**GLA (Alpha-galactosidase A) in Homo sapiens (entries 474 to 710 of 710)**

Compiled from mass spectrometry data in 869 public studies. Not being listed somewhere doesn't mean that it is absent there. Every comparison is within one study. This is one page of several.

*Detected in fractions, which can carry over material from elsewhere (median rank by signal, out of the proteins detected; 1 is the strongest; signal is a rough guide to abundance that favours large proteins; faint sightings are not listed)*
K562 cells, lysosomes — #39 of 3700 (1 study)
HEK293T cells, culture medium — #41 of 1600 (1 study)
A549 cells, late endosomes (Homo sapiens with Influenza A virus) — #91 of 7200 (1 study)
HEK293T cells, mitochondria — #210 of 2800 (1 study)
HEK293 cells, mitochondria — #230 of 2900 (5 studies, 120 to 580)
MIA PaCa-2 cells, culture medium — #230 of 2500 (3 studies, 60 to 280)
A549 cells, early endosomes (Homo sapiens with Influenza A virus) — #400 of 7400 (1 study)
IMR-90 cells, lysosomes — #190 of 1300 (1 study)
K562 cells, lysosomal insoluble fraction — #340 of 3600 (1 study)
HEK293T cells, extracellular vesicles — #350 of 2300 (4 studies, 350 to 1000)
Kelly cells, culture medium — #200 of 690 (1 study)
NB-19 cells, culture medium — #220 of 750 (1 study)
SUIT-2 cells, culture medium — #340 of 1900 (1 study)
Caco-2 cells, culture medium — #380 of 2200 (1 study)
H1703 cells, culture medium — #270 of 1100 (1 study)
SW480 cells, culture medium — #420 of 2200 (1 study)
SW1573 cells, culture medium — #280 of 970 (1 study)
urine, extracellular vesicles — #480 of 2800 (2 studies, 320 to 640)
HEK293 cells, culture medium — #410 of 1900 (2 studies, 280 to 540)
HEK293T cells, SEC61b-positive ER membrane vesicles — #400 of 1700 (1 study)
HEK293T cells, REEP5-positive ER membrane vesicles — #590 of 3700 (1 study)
HEK293 cells, soluble fraction — #650 of 4300 (1 study)
bronchial epithelial cells, mucus — #640 of 4000 (1 study)
MCF7 cells, extracellular vesicles — #530 of 2600 (1 study)
COLO 205 cells, culture medium — #490 of 2200 (1 study)
nasal epithelial cells, mucus — #660 of 4000 (1 study)
HUVEC, culture medium — #600 of 3100 (1 study)
HEK293 cells, nucleoplasm — #710 of 4000 (1 study)
HCC4018 cells, culture medium — #430 of 1500 (1 study)
K562 cells, mitochondria insoluble fraction — #580 of 2700 (1 study)
PANC-1 cells, culture medium — #450 of 1600 (3 studies, 61 to 520)
LoVo cells, culture medium — #530 of 2100 (1 study)
HEK293F cells, microsomes — #710 of 3500 (1 study)
pancreatic cancer cell lines, culture medium — #670 of 2900 (2 studies, 460 to 880)
MDA-MB-231 cells, culture medium — #670 of 2800 (2 studies, 640 to 710)
HT-29 cells, culture medium — #590 of 2200 (1 study)
KM12L4a cells, culture medium — #670 of 2700 (1 study)
colorectal cancer organoids, culture medium — #780 of 3700 (1 study)
K562 cells, mitochondria — #770 of 3100 (1 study)
lung cancer cell lines, culture medium — #930 of 4100 (1 study)
HEK293F cells, cytoplasm — #1100 of 5700 (1 study)
iPSC-derived astrocytes, culture medium — #820 of 3100 (1 study)
BxPC-3 cells, culture medium — #750 of 2600 (1 study)
colorectal cancer cell lines, culture medium — #1200 of 4100 (1 study)
metastatic melanoma tissue, extracellular vesicles — #1500 of 6000 (1 study)
SH-SY5Y cells, plasma membrane — #1400 of 4600 (1 study)
LS1034 cells, culture medium — #1500 of 5700 (1 study)
HEK293T cells, microsomes — #1800 of 6400 (1 study)
engineered vascular tissue, soluble extract — #2000 of 8100 (1 study)
fibroblasts, organelles — #1900 of 6700 (1 study)

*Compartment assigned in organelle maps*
lysosome — U2OS cells, Flp-In 293 cells, MRC-5 cells, fibroblasts, HFFF2 cells, liver, HEK293 cells, SGBS adipocytes, SGBS preadipocytes, iNeurons, CFBE41o- cells, A549 cells

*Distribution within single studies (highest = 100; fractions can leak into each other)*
MCF7 cells 100, LCC2 cells 80, HCC1569 cells 63, HCC1187 cells 59, down to SK-BR-3 cells 38
MCF7 cells 100, HCC38 cells 63, MDA-MB-157 cells 61, HCC1419 cells 44, down to BT-20 cells 24
Kupffer cells 100, hepatic stellate cells 37, liver sinusoidal endothelial cells 8
embryoid bodies 100, embryonic stem cells 52, foreskin fibroblasts 35
MM1 cells 100, SIG-M5 cells 65, OCI-AML5 cells 65, Mono-Mac-6 cells 57, down to KG-1a cells 8
SK-MEL-3 cells 100, SH-4 cells 66, G-361 cells 43, SK-MEL-1 cells 30, down to A375 cells 17
Kasumi-10 cells 100, TMD5 cells 50, MHH-CALL-2 cells 38, COG-LL-394h cells 35, down to ALL-SIL cells 12
KYSE-270 cells 100, TT cells 89, SU.86.86 cells 36, COR-L24 cells 20
induced pluripotent stem cells 100, iPSC-derived endothelial cells 13, HUVEC 11
HEK293T cells 100, Jurkat cells 22, SK-N-AS cells 16, CAL-33 cells 15
HEK293T cells 100, HCT116 cells 24, U2OS cells 20, RPE1 cells 13
HLE cells 100, SNU-182 cells 72, PLC/PRF/5 cells 57, PH5CH hepatocytes 47, down to Hep3B cells 11
NCI-H2030 cells 100, MCF7 cells 83, SK-MEL-2 cells 41, A431 cells 36, down to SK-MEL-147 cells 8
MIA PaCa-2 cells 100, PANC-1 cells 67, AsPC-1 cells 39, HPAC cells 37, down to Panc 10.05 cells 10
HLE cells 100, SNU-182 cells 72, PLC/PRF/5 cells 57, PH5CH cells 47, down to Hep3B cells 11
CaOV3 cells 100, IGROV1 cells 75, NIH:OVCAR-3 cells 64, JHOC-5 cells 37, down to SK-OV-3 cells 11
fractions of neural stem cells: whole 100, cytosol 96, nucleus 30
NOMO-1 cells 100, MOLM-16 cells 63, K562 cells 41
fractions of HEK293T cells: REEP5-positive ER membrane vesicles 100, microsomes 29, whole 18
fractions of HEK293T cells: SEC61b-positive ER membrane vesicles 100, microsomes 59, whole 38
fractions of MDA-MB-231 cells: small extracellular vesicles 100, large extracellular vesicles 47, motile vesicles 39, blebbisomes 30

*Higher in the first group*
22Rv1 prostate cancer cells vs benign RWPE-1 cells, both in MEM [human 22Rv1 prostate cancer cells vs human RWPE-1 benign prostate epithelial cells]: 1.7× (n=3)
gemcitabine (20 nM, 24 h) vs untreated [human A375 melanoma cells]: 1.6× (n=3)
riboflavin-deficient vs 1 µM riboflavin medium, 144 h [human A375 melanoma cells]: 1.5× (n=5)
actinomycin D + nutlin-3a vs untreated [human A549 lung carcinoma cells (lysate)]: 2.8× (n=3)
osteogenic induction for 14 days vs growth medium (day 0), mock control cells [human ASC/TERT1 adipose-derived mesenchymal stem cells carrying an empty vector]: 1.9× (n=3)
osteogenic induction for 14 days vs growth medium (day 0), control shRNA cells [human ASC/TERT1 adipose-derived mesenchymal stem cells carrying a control shRNA vector]: 1.8× (n=3)
EBV infection (4 days) vs uninfected [primary B cells isolated from human peripheral blood and cultured]: 1.8× (n=3)
EBV infection (7 days) vs uninfected [primary B cells isolated from human peripheral blood and cultured]: 2× (n=3)
EBV infection (14 days) vs uninfected [primary B cells isolated from human peripheral blood and cultured]: 1.9× (n=3)
EBV infection (28 days) vs uninfected [primary B cells isolated from human peripheral blood and cultured]: 2.1× (n=3)
hESC-macrophage engraftment vs no macrophages, day 3 [engineered cardiac microtissues from human embryonic stem cell-derived cardiomyocytes and fibroblasts]: 1.9× (n=7)
hESC-macrophage engraftment vs no macrophages, day 14 [engineered cardiac microtissues from human embryonic stem cell-derived cardiomyocytes and fibroblasts]: 1.5× (n=9)
covalent PIN1 inhibitor CL41 vs DMSO [cultured human cells]: 2.2× (n=2)
covalent PIN1 inhibitor CL71 vs DMSO [cultured human cells]: 2.1× (n=2)
covalent PIN1 inhibitor CL74 vs DMSO [cultured human cells]: 1.6× (n=2)
embryoid body differentiation vs undifferentiated stem cells [embryoid bodies differentiated from human HS980 embryonic stem cells vs human HS980 embryonic stem cells]: 1.9× (n=3)
auranofin vs untreated control [human HCT116 colorectal carcinoma cells]: 2.2× (n=3)
CSC-enriched spheroids in serum-free 3D culture vs adherent parental cells in serum-containing medium [human HCT116 colorectal cancer cells]: 5.1× (n=3)
FLAG-UPF3A overexpression vs wild type [human HEK293 cells]: 1.7× (n=4)
ATPAF1, ATPAF2 and FMC1 triple knockout vs wild type [mitoplasts from human HEK293 cells]: 2.1× (n=2)
MG132 vs DMSO in cysteine-free medium [human HEK293T cells]: 2.6× (n=4)
14 days on 3D PDMS scaffolds vs day 0 [CD34-positive hematopoietic stem cells from mobilized peripheral blood of healthy donors, expanded in vitro]: 2.4× (n=4)
HCMV infection (72 h) vs mock, in wild-type cells [human HFF-1 foreskin fibroblasts]: 2.2× (n=4)
venetoclax-azacitidine resistant subline vs parental [human HL-60 acute myeloid leukemia cells]: 1.8× (n=4)
elesclomol with CuCl2 vs vehicle (DMSO) [human HT-1080 fibrosarcoma cells]: 1.8× (n=3)
Inflachromene (5 days) vs untreated [proliferative early-passage human IMR90 lung fibroblasts]: 2.8× (n=3)
day 1 vs day 0 of neuronal differentiation [H9 human embryonic stem cells differentiating into induced neurons by NGN2 induction]: 1.8× (n=2)
day 2 vs day 0 of neuronal differentiation [H9 human embryonic stem cells differentiating into induced neurons by NGN2 induction]: 1.7× (n=2)
day 4 vs day 0 of neuronal differentiation [H9 human embryonic stem cells differentiating into induced neurons by NGN2 induction]: 1.3× (n=2)
day 8 vs day 0 of neuronal differentiation [H9 human embryonic stem cells differentiating into induced neurons by NGN2 induction]: 1.3× (n=2); this study has 2 more such comparisons
TGF-β1 (96 h) vs untreated [culture medium of human kidney PDGFRβ+ mesenchymal cells]: 1.4× (n=3)
differentiation day 1 (24 h) vs proliferating myoblasts (day -1) [immortalized human KM155C25 skeletal muscle satellite cells]: 1.6× (n=3)
differentiation day 2 (48 h) vs proliferating myoblasts (day -1) [immortalized human KM155C25 skeletal muscle satellite cells]: 1.6× (n=3)
differentiation day 3 (72 h) vs proliferating myoblasts (day -1) [immortalized human KM155C25 skeletal muscle satellite cells]: 1.3× (n=3)
LNCaP prostate cancer cells vs benign RWPE-1 cells, both in MEM [human LNCaP prostate cancer cells vs human RWPE-1 benign prostate epithelial cells]: 2.6× (n=3)
CL1-5 cell line vs CL1-0 cell line [membrane proteins from human lung adenocarcinoma cell lines]: 3.3× (n=3)
M1 macrophages vs monocytes [monocyte-derived myeloid cells from healthy human blood donors vs monocytes from healthy human blood donors]: 7.9× (n=3)
M2 macrophages vs monocytes [monocyte-derived myeloid cells from healthy human blood donors vs monocytes from healthy human blood donors]: 6.5× (n=3)
FGF2 (24 h) vs control [human MCF-7 breast cancer cells]: 1.8× (n=3)
palbociclib (7 days) vs DMSO, serum-free medium for the last 24 h [human MDA-MB-231 breast cancer cells]: 1.4× (n=3)
CPYPP (10 µM, 24 h) vs untreated [human MDA-MB-435 cells]: 2.2× (n=2)
CAF-induced MDSC vs immature dendritic cells [monocyte-derived myeloid cells from healthy human blood donors]: 3.9× (n=3)
TGFb1 (20 ng/ml, 5 h) vs untreated, both with control siRNA [conditioned medium of immortalized Duchenne muscular dystrophy human myotubes]: 2.5× (n=3)
doxycycline-induced CDS2 knockout vs DMSO vehicle [human OMM2.5 uveal melanoma cells expressing Cas9 with a doxycycline-inducible CDS2 sgRNA]: 1.5× (n=3)
sotorasib (5 days) vs DMSO [human pancreatic ductal adenocarcinoma cells]: 1.5× (n=3)
500 nM brequinar (7 days) vs DMSO [human PaTu-8902 pancreatic cancer cells]: 1.6× (n=3)
5 uM brequinar (7 days) vs DMSO [human PaTu-8902 pancreatic cancer cells]: 1.7× (n=3)
5 uM brequinar (24 h) vs DMSO [human PaTu-8988T pancreatic cancer cells]: 1.4× (n=3)
palbociclib alone (enlarged) vs palbociclib plus Torin1 for 6 days [human RPE1 cells arrested in G1 with palbociclib]: 1.6× (n=3)
retinoic acid (7 days) vs vehicle [human SH-SY5Y neuroblastoma cells]: 1.7× (n=3)
retinoic acid in 10% FBS for 6 days vs undifferentiated [human SH-SY5Y neuroblastoma cells]: 2.1× (n=3)
retinoic acid then retinoic acid plus TPA in 10% FBS for 6 days vs undifferentiated [human SH-SY5Y neuroblastoma cells]: 1.9× (n=3)
retinoic acid in 3% FBS for 6 days vs undifferentiated [human SH-SY5Y neuroblastoma cells]: 1.9× (n=3)
retinoic acid then retinoic acid plus TPA in 3% FBS for 6 days vs undifferentiated [human SH-SY5Y neuroblastoma cells]: 1.7× (n=3)
abrocitinib 4 weeks vs before treatment, lesional skin [skin tape strips from adults with moderate-to-severe atopic dermatitis, abrocitinib arm]: 3.4× (n=11)
PMA-differentiated M0 macrophages vs undifferentiated THP-1 monocytes [PMA-differentiated human THP-1 macrophages vs human THP-1 cells]: 3× (n=3)
temozolomide for 10 days vs untreated [human U251 glioblastoma cells under continuous temozolomide treatment]: 1.5× (n=5)
TNF plus Smac mimetic plus IDN-6556 (3 h) vs untreated [culture supernatant of human U937 cells]: 3.2× (n=4)
IDN-6556 added to TNF plus Smac mimetic (3 h) [culture supernatant of human U937 cells]: 2.6× (n=4)
TBXT-inhibiting DARPin D4 vs control DARPin E3_5, both with non-targeting sgRNA [human UM-Chor1 chordoma cells expressing Cas9]: 1.8× (n=3)
aging vs control [human WI-38 fibroblast cells]: 1.9×

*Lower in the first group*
PR8 virus with NS1 F103/M106 infection vs mock [human A549 cells]: 1.8× (n=6)
term vs second trimester gestation [extracellular vesicles isolated from human amniotic fluid]: 2.6× (n=6)
prototypic OROV BeAn infection vs mock [brain organoids derived from human induced pluripotent stem cells]: quantified only in Mock (n=3)
novel reassortant OROV infection vs mock [brain organoids derived from human induced pluripotent stem cells]: quantified only in Mock (n=3)
tazemetostat vs DMSO, wild-type HIV-1 infection [human CD4+ T cells infected in vitro with wild-type HIV-1]: 1.8× (n=6)
3D bioreactor vs 2D plate culture, exomeres [conditioned medium of human DiFi colorectal cancer cells]: 6× (n=3)
3D bioreactor vs 2D plate culture, supermeres [conditioned medium of human DiFi colorectal cancer cells]: 3.2× (n=3)
invasive carcinoma vs FOXJ1-negative epithelium [laser-microdissected epithelial cells from human fallopian tube lesions and high-grade serous carcinoma]: 3.1× (n=6)
GTPBP8 knockout vs wild type [mitochondria isolated from human HEK293 cells]: 1.9× (n=3)
COX6B1 knockout vs wild type [human HEK293 cells]: 2.5× (n=3)
ATP5F1B knockout vs wild type [human HEK293 cells]: 1.9× (n=3)
SDHA knockout vs control [human HEK293 cells]: 1.6× (n=3)
chronic heat stress 39 °C for 1 day vs 37 °C, Hsp90α knockout [human HEK293T cells]: 2.2× (n=3)
chronic heat stress 39 °C for 4 days vs 37 °C, Hsp90α knockout [human HEK293T cells]: 2× (n=3)
TSPAN2 overexpression vs CD63 overexpression [extracellular vesicles from human HEK-293T cells]: 2× (n=3)
LYSET knockout vs wild type [lysosomes purified from human HEK293T cells]: 8.5× (n=3)
day 12 of hepatogenic differentiation vs day 0 undifferentiated [human induced pluripotent stem cells undergoing hepatogenic differentiation]: 1.8× (n=4)
day 12 of HC3X differentiation vs day 0 undifferentiated [human induced pluripotent stem cells undergoing hepatogenic differentiation]: 1.9× (n=4)
Torin2 (24 h) vs DMSO [human HMC3 microglial cells]: 1.8× (n=3)
5 uM alpha-amanitin (24 h) vs DMSO control [secretome (conditioned medium) of human Huh-7 cells]: 2.3× (n=2)
induced hepatocytes vs iPSCs, both control [induced hepatocytes differentiated from human iPSCs in culture vs human induced pluripotent stem cells]: 1.8× (n=5)
day 40 neurons vs undifferentiated iPSCs [human iPSC-derived NGN2-induced glial-free excitatory neurons (igNeurons) differentiated from iPSCs]: 3.5× (n=3)
Crohn's disease vs healthy control [intestinal biopsies (ileum or colon) from newly diagnosed, treatment-naive patients and healthy controls]: 1.5× (n=67)
day 60 vs day 5 of maturation, cTnC D65A mutant [human iPSC-derived cardiomyocytes]: 3.8× (n=3)
iPSC-derived endothelial cells (day 21) vs undifferentiated iPSCs [human iPSC-derived endothelial cells vs human induced pluripotent stem cells]: 6.1× (n=3)
day 17 of differentiation vs day 0 [human induced pluripotent stem cells differentiated into keratinocytes in culture]: 1.8× (n=5)
day 28 of neuronal differentiation vs undifferentiated iPSCs [human KOLF2.1J iPSCs differentiated into neurons in culture]: 1.8× (n=5)
day 5 vs day 0 of doxycycline-induced NGN3 differentiation [human NGN3-inducible iPSC-derived neurons (NGN3m line) differentiated in culture]: 1.5× (n=3)
day 4 of differentiation vs day 0 iPSCs [human Ff-I01 iPSCs differentiated into hepatocyte-like cells in 2D culture]: 1.3× (n=2)
day 7 of differentiation vs day 0 iPSCs [human Ff-I01 iPSCs differentiated into hepatocyte-like cells in 2D culture]: 1.4× (n=3)
day 13 of differentiation vs day 0 iPSCs [human Ff-I01 iPSCs differentiated into hepatocyte-like cells in 2D culture]: 1.6× (n=3)
day 17 of differentiation vs day 0 iPSCs [human Ff-I01 iPSCs differentiated into hepatocyte-like cells in 2D culture]: 2.5× (n=2)
day 21 of differentiation vs day 0 iPSCs [human Ff-I01 iPSCs differentiated into hepatocyte-like cells in 2D culture]: 3× (n=3)
chronic BRAF-inhibitor resistant vs parental, both DMSO-treated [human K029A melanoma cells]: 4.5× (n=3)
ATP6V1E1 knockdown vs non-targeting control [lysosomes isolated by Lyso-IP from human K562 CRISPRi cells (total lysosomal extract)]: 5.5× (n=3)
co-culture with neural progenitor cells vs spheroids alone [human MCF-7 breast cancer cells FACS-sorted from 3D spheroids]: 1.4× (n=4)
ruxolitinib vs untreated, both in hypoxia (1% O2) [mitochondria isolated from human MCF-7 cells]: 1.9×
neural progenitor cells vs pluripotent stem cells [neural progenitor cells differentiated from human induced pluripotent stem cells vs human induced pluripotent stem cells]: 2.4× (n=6)
crenolanib vs PDGFB [conditioned medium of human pancreatic stellate cells]: 1.7× (n=3)
ZNF217 knockout vs wild type [human RC-K8 lymphoma cell clones]: 1.4× (n=4)
day 8 vs day 0 of neuronal induction, 2D culture [human ReNcell neural stem cells differentiated into neurons]: 1.7× (n=2)
day 18 vs day 0 of neuronal induction, 2D culture [human ReNcell neural stem cells differentiated into neurons]: 1.6× (n=2)
day 8 vs day 0 of neuronal induction, 3D culture [human ReNcell neural stem cells differentiated into neurons]: 1.4× (n=2)
day 18 vs day 0 of neuronal induction, 3D culture [human ReNcell neural stem cells differentiated into neurons]: 1.6× (n=2)
12 h after enzymatic dissociation vs undissociated monolayer [human induced pluripotent stem cell-derived retinal pigment epithelium monolayers]: 1.4× (n=3)
48 h after enzymatic dissociation vs undissociated monolayer [human induced pluripotent stem cell-derived retinal pigment epithelium monolayers]: 1.6× (n=3)
rosiglitazone vs DMSO (8 days) [in vitro differentiated human SGBS adipocytes]: 1.5× (n=3)
10 µM TBBPS vs DMSO (8 days) [in vitro differentiated human SGBS adipocytes]: 1.7× (n=4)
10 µM TCBPA vs DMSO (8 days) [in vitro differentiated human SGBS adipocytes]: 1.6× (n=4)
10 µM TCBPS vs DMSO (8 days) [in vitro differentiated human SGBS adipocytes]: 1.6× (n=4)
8 days vs 0 min of differentiation [human pluripotent stem cells differentiating into cerebral organoids]: 1.4× (n=4)
Pladienolide B (1.5 nM, 48 h) vs untreated [human SW620 colorectal adenocarcinoma cells]: 1.3× (n=3)
Semliki Forest virus infection vs mock [human THP-1 cells]: 2.6× (n=4)
MVA infection (12 h) vs mock-infected (12 h) [PMA-differentiated human THP-1 macrophages]: 1.6× (n=2)
MVA infection with cytosine arabinoside (12 h) vs mock-infected (12 h) [PMA-differentiated human THP-1 macrophages]: 1.6× (n=2)
CPSF6 knockdown vs non-silencing control, both at 37 °C [human U-2 OS osteosarcoma cells]: 1.5× (n=4)
CKD stage 5 vs healthy controls [urine of adult people]: 4.2× (n=6)
CKD stage 5 vs CKD stage 1 [urine of adult people]: 4.2× (n=9)
pulmonary tuberculosis vs lung cancer [urine of adult people]: 2.1× (n=15)
recipients 4 weeks after transplantation vs donors before transplantation [urine of people in living kidney transplantation]: 1.6× (n=23)

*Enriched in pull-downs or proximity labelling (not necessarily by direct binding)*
HA-calnexin pull-down vs HA tag alone, mock-infected [anti-HA pull-downs from human A549 cells constitutively expressing HA-tagged proteins]: 310× (n=4)
nanoparticle set B enrichment vs no nanoparticles [human cerebrospinal fluid peptides in the flow-through of mixed-mode anion exchange glycopeptide enrichment]: 4.4× (n=2)
RP11-433J24.5 microprotein pull-down vs FLAG control [anti-FLAG pull-downs from human cells expressing FLAG-tagged constructs]: quantified only in RP11-433J24.5 bait (n=3)
IL-12alpha co-IP vs empty vector, both UV-irradiated [co-immunoprecipitates from transfected human cells]: 13× (n=3)
IL-23alpha co-IP vs empty vector, both UV-irradiated [co-immunoprecipitates from transfected human cells]: 9.8× (n=3)
x-alk-TA probe with UV vs without UV [neutravidin pull-downs of clicked probe-labeled proteins from human epithelial cancer cells]: 15× (n=4)
HA lysosome IP vs FLAG control IP, both DMSO-treated [lysosome immunoprecipitates (LysoIP, HA-tagged) from patient-derived glioblastoma stem-like cells vs FLAG-tag control immunoprecipitates from patient-derived glioblastoma stem-like cells]: 15× (n=4)
GlcNAz labeling vs no GlcNAz [GlcNAz click-chemistry pull-downs from human HEK293T cells]: 5.5× (n=3)
ALFA-calnexin pull-down vs empty vector pull-down [anti-ALFA pull-downs from human HEK293T CNX knockout cells]: quantified only in ALFA-CNX (n=3)
TMEM192-3xHA vs TMEM192-2xFLAG IP, in parental cells [lysosome immunoprecipitations from human 293T cells expressing tagged TMEM192]: 4200× (n=4)
biotinylated glycoproteins vs non-biotinylated background, parental cells [culture medium of human 293T cells]: quantified only in PAR secretome (n=4)
biotinylated glycoproteins vs non-biotinylated background, TECPR2 mutant cells [culture medium of human 293T cells]: quantified only in MUT secretome (n=4)
late endosome/lysosome APEX2 (LAMTOR1) vs cytosolic APEX2 (NES) [streptavidin pull-downs of APEX2-biotinylated proteins from human HEK293T cells]: 2.3× (n=3)
GPER1-APEX2 proximity labelling vs APEX2-NES control [streptavidin pull-downs of biotinylated proteins from human HEK293T cells transiently expressing APEX2 fusion proteins]: 5.9× (n=3)
GPER1-APEX2 with estradiol vs APEX2-NES control [streptavidin pull-downs of biotinylated proteins from human HEK293T cells transiently expressing APEX2 fusion proteins]: 6.3× (n=3)
AIFM1-HA pull-down vs mock [anti-HA pull-downs from human HEK293T AIFM1 knockout cells]: quantified only in AIFM1-HA (n=4)
EMC1-myc (Bpa variants) pull-down vs empty vector control [anti-myc pull-downs from human HEK293T cells]: 5× (n=4)
ER-tag anti-HA IP vs control-tag IP [human HEK293T cells expressing EMC3-mScarlet epitope-tag constructs]: 59× (n=3)
proN6pA probe (100 µM) vs DMSO [probe-labelled protein enrichments from human HEK293T cells]: 2.5× (n=4)
3D spheres enriched for cancer stem cells vs adherent 2D culture [primary high-grade serous ovarian cancer cells derived from patient ascites and cultured ex vivo]: 2.1× (n=10)

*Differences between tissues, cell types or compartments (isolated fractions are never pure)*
embryonal carcinoma cells vs foreskin fibroblasts [Homo sapiens]: quantified only in EC cells (n=3)
late vs early endosomes, infected without amphotericin B [Homo sapiens A549 cells]: 5.2× higher (n=3)
nucleus vs cytosol, resting cells [Homo sapiens CD4+ T cells]: 3.8× lower (n=3)
membrane/organelle fraction vs cytosol, resting cells [Homo sapiens CD4+ T cells]: 1.3× lower (n=3)
nucleus vs cytoplasm in mock-infected cells [Homo sapiens cultured cells]: 8.1× lower (n=4)
embryonic stem cells vs foreskin fibroblasts [Homo sapiens]: quantified only in hESCs (n=3)
fibroblasts vs iPSCs [Homo sapiens]: 1.6× lower (n=3)
foreskin fibroblasts vs HS980 embryonic stem cells [Homo sapiens]: 1.5× lower (n=3)
HCT116 vs HCT15 cells, both with BSA vehicle [Homo sapiens]: 2× lower (n=6)
nuclear fraction vs cytoplasmic fraction [Homo sapiens HEK293F cells]: quantified only in cytoplasm input (n=4)
microsomes vs cell lysate [human HEK293T cells expressing cleavable epitope-tagged REEP5]: 1.5× higher (n=3)
microsomes vs cell lysate [human HEK293T cells expressing cleavable epitope-tagged SEC61b]: 1.5× higher (n=3)
HepG2 cells vs PH5CH hepatocytes [Homo sapiens]: 3× lower (n=3)
Huh-7 Lunet hepatoma cells vs HEK293 cells [Homo sapiens]: quantified only in HEK293 (n=4)
HUVECs vs iPSCs [Homo sapiens]: 6.8× lower (n=3)
neurites vs somata, wild-type ZNF804A [Homo sapiens iPSC-derived cortical neurons]: 2.6× lower (n=5)
KURAMOCHI vs CAOV3 cells [Homo sapiens]: 3.6× lower (n=6)
MoVes vs small EVs [extracellular vesicles from human MDA-MB-231 breast cancer cells]: 2.5× lower (n=3)
nucleus vs whole cell input [human neural stem cells]: 2.7× lower (n=4)
nucleus vs cytosol [human neural stem cells]: 2.7× lower (n=4)
PC3 vs 22RV1 cells, both vehicle controls in full medium [Homo sapiens]: 3.2× lower (n=2)
RKO cells vs iPSCs [Homo sapiens]: 1.6× lower (n=3)
fibroblast-like synoviocytes vs mesenchymal stromal cells [Homo sapiens]: 2.1× higher (n=5)
whole adipose tissue vs stromal vascular fraction [Homo sapiens]: 2.4× lower (n=7)